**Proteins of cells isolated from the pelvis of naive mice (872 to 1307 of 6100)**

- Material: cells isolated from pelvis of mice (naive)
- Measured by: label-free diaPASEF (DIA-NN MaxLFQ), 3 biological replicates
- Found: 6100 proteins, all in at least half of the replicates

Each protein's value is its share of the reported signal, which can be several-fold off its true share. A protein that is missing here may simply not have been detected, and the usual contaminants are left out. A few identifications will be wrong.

Hp1bp3: 0.017%; Adss2: 0.016%; Atp5f1e: 0.016%; Pck2: 0.016%; Ewsr1: 0.016%; Rab10: 0.016%; Cbr1: 0.016%; Nipsnap3a: 0.016%; Ces2e: 0.016%; Eci1: 0.016%; Rps17: 0.016%; Ssr4: 0.016%; Smc1a: 0.016%; Snx3: 0.016%; Atp6v1b2: 0.016%; Dync2h1: 0.016%.
Dcp1a: 0.016%; Ada: 0.016%; Bsn: 0.016%; Psmd9: 0.016%; Rbmxl1: 0.016%; Uap1l1: 0.016%; Vamp5: 0.016%; Srrt: 0.016%; Acadm: 0.016%; Cmpk2: 0.016%; Cpsf1: 0.016%; Cfap36: 0.016%; Srsf6: 0.016%; Pgk2: 0.016%; Actn3: 0.016%; Srsf11: 0.016%.
Atp6v1e1: 0.016%; Idh3g: 0.016%; Smap1: 0.016%; Sirpa: 0.016%; Lsm3: 0.016%; Akr1a1: 0.016%; Anp32e: 0.016%; Sh3kbp1: 0.016%; Fv1: 0.016%, seen in 2 of 3; Uri1: 0.016%, seen in 2 of 3; Sf3a3: 0.016%; Acat1: 0.016%; Ubqln1: 0.016%; Api5: 0.016%; Ptbp3: 0.016%; Itpa: 0.016%.
Rbm25: 0.016%; Ppp1r21: 0.016%; Arhgef1: 0.016%; Dhfr: 0.016%; Uba2: 0.016%; Eif3h: 0.016%; Tubb4b/Tubb5/Tubb2a/…: 0.015%; Trmt112: 0.015%; Ndufa10: 0.015%; Suclg1: 0.015%; Cd9: 0.015%; Pdap1: 0.015%; Cse1l: 0.015%; Psmd6: 0.015%; Ddah1: 0.015%; Inca1: 0.015%.
Actl6a: 0.015%; Sub1: 0.015%; Ndufa13: 0.015%; Acadvl: 0.015%; Emd: 0.015%; Aldh9a1: 0.015%; Vsir: 0.015%; Tpd52l2: 0.015%; Por: 0.015%; Smc2: 0.015%; Ndufv2: 0.015%; Ptbp2: 0.015%; Ndufb10: 0.015%; Plbd1: 0.015%; Myo1f: 0.015%; Lamp1: 0.015%.
Adgre5: 0.015%; Alad: 0.015%; Cdk5rap2: 0.015%; Adk: 0.015%; Stat1: 0.015%; Acrbp: 0.015%; Timm13: 0.015%; Akap11: 0.015%; Pdcd10: 0.015%; Ppbp: 0.015%; Myg1: 0.015%; Pabpc4: 0.015%; Pdlim5: 0.015%; Plin3: 0.015%; Psmd13: 0.015%; Psmd11: 0.015%.
Ago2: 0.015%; Ndufa7: 0.015%; Cyba: 0.015%; Rab5c: 0.015%; Ddx39b: 0.015%; Nars1: 0.015%; Emb: 0.015%; Vat1: 0.015%; Lzic: 0.015%; Paics: 0.015%; Nsf: 0.015%; Napsa: 0.015%; Ccdc152: 0.015%; Eprs1: 0.015%; Cpne3: 0.015%; Snrpg: 0.015%.
Lama2: 0.015%; Slc25a3: 0.015%; Ttn: 0.015%; Lypla2: 0.015%; Map1lc3a/Map1lc3b: 0.015%; Rsu1: 0.015%; Phb2: 0.015%; Rcc1: 0.015%; Lsm6: 0.014%; R3hdm1: 0.014%; Aldh1a1: 0.014%; Msra: 0.014%; Neb: 0.014%; Eps15l1: 0.014%; Psma7: 0.014%; Mocs3: 0.014%.
Ppa1: 0.014%; Pdlim1: 0.014%; Sf3b3: 0.014%; Hbb-bh1: 0.014%; Dnaja1: 0.014%; Klhdc9: 0.014%; Rpl36a: 0.014%; Mcm5: 0.014%; Gyg1: 0.014%; Ass1: 0.014%; Myh7: 0.014%; Echs1: 0.014%; Ap2m1: 0.014%; Dnaja2: 0.014%; Fcer1g: 0.014%; Npc2: 0.014%.
Skp1: 0.014%; Vinac1: 0.014%; Mybbp1a: 0.014%; Tecr: 0.014%; Septin9: 0.014%; Fn1: 0.014%; Aldh3b1: 0.014%; Mtrex: 0.014%; Was: 0.014%; Tmed5: 0.014%; Rac1: 0.014%; H2-Ab1: 0.014%; Acly: 0.014%; Arhgef6: 0.014%; Ola1: 0.014%; Mthfd1l: 0.014%.
Qdpr: 0.014%; Twf2: 0.014%; Mta2: 0.014%; Atp6v0d1: 0.014%; Ddb1: 0.014%; Aff4: 0.014%; Bag6: 0.014%; Ptgr1: 0.014%; Niban1: 0.014%; Igtp: 0.014%; Bnc2: 0.014%; Phf5a: 0.014%; Flot1: 0.014%; Prps1: 0.014%; Ddx1: 0.014%; Pfas: 0.014%.
Mical1: 0.014%; Nmral1: 0.014%; Plg: 0.014%; Itgal: 0.014%; Prkcd: 0.014%; Idh3b: 0.014%; Lum: 0.014%; Decr1: 0.014%; Tcerg1: 0.014%; Vps35: 0.014%; Palm: 0.014%; Oat: 0.014%; Glod4: 0.014%; Hnrnpul2: 0.013%; Sh3glb1: 0.013%; Stt3a: 0.013%.
Pcdh8: 0.013%; Tomm70: 0.013%; Kars1: 0.013%; Rnf213: 0.013%; Ndufv1: 0.013%; Grk3/Grk2: 0.013%; Nt5c: 0.013%; Ndufb4: 0.013%; Actn2: 0.013%; Ckmt2: 0.013%; Rpn2: 0.013%; Asns: 0.013%; Rab14: 0.013%; Mad2l1: 0.013%; Mpp1: 0.013%; Ndufb2: 0.013%.
Lyrm4: 0.013%; Fnbp1: 0.013%; Tpr: 0.013%; Add1: 0.013%; Lap3: 0.013%; Smap2: 0.013%; Rab44: 0.013%; Stim1: 0.013%; Hk1: 0.013%; Atp2a2: 0.013%; Atf1/Creb1: 0.013%; Usp14: 0.013%; Lig1: 0.013%; Pfdn2: 0.013%; Nup50: 0.013%; Rtn1: 0.013%.
Top2a: 0.013%; Apex1: 0.013%; Apobr: 0.013%; Casp3: 0.013%; Hlf: 0.013%; Rrm1: 0.013%; Rnaset2a/Rnaset2b: 0.013%; Pml: 0.013%; Rab6a/Rab6b: 0.013%; Arhgap1: 0.013%; Dtymk: 0.013%; Snrpd2: 0.013%; Rbbp7: 0.013%; Cd47: 0.013%; Oxsr1: 0.013%; Psmd1: 0.013%.
Myo1g: 0.013%; Txndc12: 0.013%; Lamtor5: 0.013%; Gclm: 0.013%; Uros: 0.013%; Copb2: 0.013%; Adnp: 0.013%; Serpinf1: 0.013%; Pnn: 0.013%; Psmb7: 0.013%; Hmox1: 0.013%; Ndufs6: 0.013%; Ttf1: 0.013%; Ndufb11: 0.013%; Glrx3: 0.013%; Cdh19: 0.013%.
Ak3: 0.013%; Mpst: 0.013%; Sbf1: 0.013%; Nampt: 0.013%; Dnajc11: 0.013%; Lgals9: 0.013%; Nap1l4: 0.013%; Fgr: 0.013%; Cmtm7: 0.013%; Gng12: 0.013%; Eif4h: 0.013%; Dhx15: 0.013%; Stk26: 0.013%; Psmb4: 0.013%; Ipo5: 0.013%; Ugp2: 0.013%.
Mlec: 0.013%; Adss1: 0.013%; Serpinh1: 0.013%; Smc3: 0.013%; Hebp1: 0.013%; Magoh/Magohb: 0.013%; Inpp5f: 0.013%; Tom1: 0.013%; Gmfb: 0.013%; Prcp: 0.013%; Siglec1: 0.013%; Pik3ap1: 0.013%; Lyz2: 0.012%; Luc7l2: 0.012%; Arhgap45: 0.012%; Vps4b: 0.012%.
Tmem43: 0.012%; Csk: 0.012%; Rnaseh2c: 0.012%; Sugt1: 0.012%; Fn3krp: 0.012%; Prpf31: 0.012%; Atp5mk: 0.012%; Nans: 0.012%; Tut7: 0.012%; Mapk14: 0.012%; Trappc3: 0.012%; B4galnt1: 0.012%; Cox7a1: 0.012%; Dnajc9: 0.012%; Ppp3r1: 0.012%; Nucb2: 0.012%.
Psmb10: 0.012%; Pld4: 0.012%; Lsm8: 0.012%; Rps27/Rps27l: 0.012%; Tut4: 0.012%; Slc25a11: 0.012%; Ptprcap: 0.012%; Aifm1: 0.012%; Xpnpep1: 0.012%; Ndufb6: 0.012%; Adh5: 0.012%; Gspt1: 0.012%; Pstpip1: 0.012%; Rps23: 0.012%; Prkaca/Prkacb: 0.012%; Apob: 0.012%.
Map3k3: 0.012%; Cttnbp2: 0.012%; Efcc1: 0.012%; Ube2l6: 0.012%; Uggt2: 0.012%; Ppp1r12a: 0.012%; Xpc: 0.012%; Sec61b: 0.012%; Smarce1: 0.012%; Tlk2: 0.012%; Atp2a3: 0.012%; Tapbp: 0.012%; Atp6v1g1: 0.012%; Ube2m: 0.012%; Trip13: 0.012%; U2surp: 0.012%.
Btf3: 0.012%; Arpp19: 0.012%; Hmox2: 0.012%; Xpo1: 0.012%; Get3: 0.012%; Lamtor3: 0.012%; Parvg: 0.012%; Uvrag: 0.012%; Uggt1: 0.012%; Hsph1: 0.012%; Aip: 0.012%; Phpt1: 0.012%; Npm3: 0.012%; Ndufab1: 0.012%; Hk2: 0.012%; Safb: 0.012%.
Rpa1: 0.012%; Cpsf6: 0.012%; Farsb: 0.012%; Eps15: 0.012%; Ccdc22: 0.012%; Dad1: 0.012%; Snx29: 0.012%; Nudcd3: 0.012%; Wipf1: 0.012%; Usp15: 0.012%; Cep350: 0.012%; Lman1: 0.012%; Celf2: 0.012%; Arl8a/Arl8b: 0.012%; Npepps: 0.012%; Sash3: 0.012%.
Ube2c: 0.012%; Dcn: 0.012%; Ctsh: 0.012%; Steap3: 0.012%; Ganc: 0.012%; Rbm14: 0.012%; Rbm15b: 0.012%; Ppm1g: 0.012%; Atp1b3: 0.012%; Prep: 0.012%; Bola2: 0.012%; Sae1: 0.012%; Blmh: 0.012%; Diaph1: 0.012%; Tmx4: 0.012%; P10404 (MLV-related proviral Env polyprotein): 0.012%.
Txn2: 0.012%; Ndufa12: 0.012%; Zc3h7a: 0.012%; Apeh: 0.012%; Rnpep: 0.011%; Eef1a2: 0.011%; Dpysl2: 0.011%; Col3a1: 0.011%; Dazap1: 0.011%; Aldh6a1: 0.011%; Ndufs8: 0.011%; Gpsm3: 0.011%; Gnal: 0.011%; Cog2: 0.011%; Tpp2: 0.011%; Nup62: 0.011%.
Bid: 0.011%; Abcb10: 0.011%; Rpl28: 0.011%; Dnm3: 0.011%; Ubap2l: 0.011%; Tmod2: 0.011%, seen in 2 of 3; Plcg1: 0.011%; Snrnp200: 0.011%; Ubtf: 0.011%; Psma6: 0.011%; Lrrcc1: 0.011%; Ero1a: 0.011%; Slc25a12: 0.011%; Ccdc171: 0.011%; Smarca5: 0.011%; Snx5: 0.011%.
Csrp1: 0.011%; Ampd2: 0.011%; Plcg2: 0.011%; Pilra: 0.011%; Got1: 0.011%; Psmb3: 0.011%; Ppp2r5a: 0.011%; Strap: 0.011%; Chd5/Chd4: 0.011%; Bnip3l: 0.011%; Fcgr3: 0.011%; Ndufb8: 0.011%; Snrpe: 0.011%; Cbfb: 0.011%; Fubp3: 0.011%; Psip1: 0.011%.
Uchl3: 0.011%; Prc1: 0.011%; Dnajb1: 0.011%; Myoz1: 0.011%.